Chlamydomonas reinhardtii Peroxiredoxin Q___(1 of 2) K03564 - peroxiredoxin Q/BCP (BCP, PRXQ, DOT5) (PRX6)

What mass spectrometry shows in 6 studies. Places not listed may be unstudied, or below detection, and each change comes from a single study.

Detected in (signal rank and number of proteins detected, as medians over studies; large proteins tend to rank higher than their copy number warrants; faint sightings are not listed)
- cultured cells; #1100 of 2800 (5 studies, 800 to 2400)

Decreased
- high light for 24 h vs normal light, in Chlamydomonas reinhardtii cells grown photoautotrophically in TP medium (strains CC-124, CC-125 and CC-4375 IFT46::YFP): 1.6× (n=12)

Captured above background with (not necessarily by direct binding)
- HA-tagged uL5 pull-down (chloramphenicol) vs untagged control pull-down, in anti-HA pull-downs from Chlamydomonas reinhardtii cells: 8.3× (n=3)